**Protein composition of healthy human blood plasma**

Blood plasma from a healthy person was collected in EDTA tubes, cleared by centrifugation, denatured, reduced, alkylated and digested with trypsin without depleting abundant proteins. It was then analysed by label-free data-dependent LC-MS/MS. The sample served as a healthy reference processed alongside plasma from critically ill intensive-care patients.

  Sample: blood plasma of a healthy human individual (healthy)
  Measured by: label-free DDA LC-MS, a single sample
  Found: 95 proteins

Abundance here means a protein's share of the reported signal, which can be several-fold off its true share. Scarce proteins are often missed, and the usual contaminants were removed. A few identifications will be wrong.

| Gene | Protein | Share (%) |
| --- | --- | --- |
| ALB | Albumin | 23 |
| IGKC | Immunoglobulin kappa constant | 13 |
| TF | Serotransferrin | 7.6 |
| APOA1 | Apolipoprotein A-I | 5.9 |
| IGHA1 | Immunoglobulin heavy constant alpha 1 | 4.8 |
| FGG | Fibrinogen gamma chain | 4.3 |
| SERPINA1 | Alpha-1-antitrypsin | 2.8 |
| IGHG1 | Immunoglobulin heavy constant gamma 1 | 2.1 |
| C3 | Complement C3 | 1.8 |
| APOA2 | Apolipoprotein A-II | 1.7 |
| ORM1 | Alpha-1-acid glycoprotein 1 | 1.6 |
| A2M | Alpha-2-macroglobulin | 1.6 |
| IGHG3 | Immunoglobulin heavy constant gamma 3 | 1.5 |
| HPX | Hemopexin | 1.4 |
| FGB | Fibrinogen beta chain | 1.2 |
| APOC3 | Apolipoprotein C-III | 1.1 |
| APOH | Beta-2-glycoprotein 1 | 1.1 |
| IGHM | Immunoglobulin heavy constant mu | 1.1 |
| AHSG | Alpha-2-HS-glycoprotein | 0.94 |
| IGLC3/IGLC2/IGLC6/… | Immunoglobulin lambda constant 3 | 0.92 |
| FGA | Fibrinogen alpha chain | 0.84 |
| ORM2 | Alpha-1-acid glycoprotein 2 | 0.81 |
| CP | Ceruloplasmin | 0.79 |
| APOA4 | Apolipoprotein A-IV | 0.75 |
| HP | Haptoglobin | 0.71 |
| A1BG | Alpha-1B-glycoprotein | 0.71 |
| CFH | Complement factor H | 0.71 |
| C4B | Complement C4-B | 0.68 |
| FN1 | Fibronectin | 0.66 |
| GC | Vitamin D-binding protein | 0.65 |
| IGHG2 | Immunoglobulin heavy constant gamma 2 | 0.56 |
| SERPINA3 | Alpha-1-antichymotrypsin | 0.55 |
| ITIH2 | Inter-alpha-trypsin inhibitor heavy chain H2 | 0.55 |
| PLG | Plasminogen | 0.49 |
| KNG1 | Kininogen-1 | 0.48 |
| ITIH1 | Inter-alpha-trypsin inhibitor heavy chain H1 | 0.47 |
| SERPINC1 | Antithrombin-III | 0.45 |
| VTN | Vitronectin | 0.45 |
| APOB | Apolipoprotein B-100 | 0.42 |
| SERPING1 | Plasma protease C1 inhibitor | 0.39 |
| C4BPA | C4b-binding protein alpha chain | 0.37 |
| CLU | Clusterin | 0.36 |
| F2 | Prothrombin | 0.31 |
| CFB | Complement factor B | 0.28 |
| APOD | Apolipoprotein D | 0.27 |
| IGHG4 | Immunoglobulin heavy constant gamma 4 | 0.26 |
| HPR | Haptoglobin-related protein | 0.25 |
| PGLYRP2 | N-acetylmuramoyl-L-alanine amidase | 0.24 |
| APOE | Apolipoprotein E | 0.21 |
| HRG | Histidine-rich glycoprotein | 0.21 |
| ITIH4 | Inter-alpha-trypsin inhibitor heavy chain H4 | 0.21 |
| SERPINF2 | Alpha-2-antiplasmin | 0.2 |
| PON1 | Serum paraoxonase/arylesterase 1 | 0.19 |
| AGT | Angiotensinogen | 0.19 |
| AFM | Afamin | 0.17 |
| APOM | Apolipoprotein M | 0.17 |
| C5 | Complement C5 | 0.17 |
| AMBP | Protein AMBP | 0.17 |
| SERPINA4 | Kallistatin | 0.14 |
| TTR | Transthyretin | 0.13 |
| C1QB | Complement C1q subcomponent subunit B | 0.12 |
| SERPIND1 | Heparin cofactor 2 | 0.12 |
| PROS1 | Vitamin K-dependent protein S | 0.11 |
| C9 | Complement component C9 | 0.11 |
| LRG1 | Leucine-rich alpha-2-glycoprotein | 0.1 |
| APOL1 | Apolipoprotein L1 | 0.1 |
| CPN2 | Carboxypeptidase N subunit 2 | 0.097 |
| C6 | Complement component C6 | 0.094 |
| C7 | Complement component C7 | 0.086 |
| AZGP1 | Zinc-alpha-2-glycoprotein | 0.085 |
| CFI | Complement factor I | 0.084 |
| SERPINA6 | Corticosteroid-binding globulin | 0.079 |
| GSN | Gelsolin | 0.074 |
| C8G | Complement component C8 gamma chain | 0.074 |
| F13B | Coagulation factor XIII B chain | 0.074 |
| C1S | Complement C1s subcomponent | 0.074 |
| APOC2 | Apolipoprotein C-II | 0.073 |
| SERPINF1 | Pigment epithelium-derived factor | 0.068 |
| C1R | Complement C1r subcomponent | 0.068 |
| F12 | Coagulation factor XII | 0.068 |
| CD5L | CD5 antigen-like | 0.061 |
| KLKB1 | Plasma kallikrein | 0.055 |
| VWF | von Willebrand factor | 0.055 |
| ATRN | Attractin | 0.052 |
| HABP2 | Factor VII-activating protease | 0.05 |
| GPX3 | Glutathione peroxidase 3 | 0.041 |
| ITIH3 | Inter-alpha-trypsin inhibitor heavy chain H3 | 0.038 |
| LBP | Lipopolysaccharide-binding protein | 0.037 |
| C8A | Complement component C8 alpha chain | 0.032 |
| IGFALS | Insulin-like growth factor-binding protein complex acid labile subunit | 0.032 |
| ECM1 | Extracellular matrix protein 1 | 0.029 |
| C2 | Complement C2 | 0.029 |
| F9 | Coagulation factor IX | 0.026 |
| FETUB | Fetuin-B | 0.025 |
| MST1L/MST1 | Putative macrophage stimulating 1-like protein | 0.014 |

Albumin leads the list, followed by immunoglobulin chains, serotransferrin, apolipoprotein A-I, fibrinogen chains, alpha-1-antitrypsin and complement C3, the classic high-abundance plasma proteins. Because the plasma was not depleted, the list reaches only the more abundant proteins. Values are shares of the total measured intensity, not absolute amounts, and the replicates are repeated measurements of a single donor's plasma.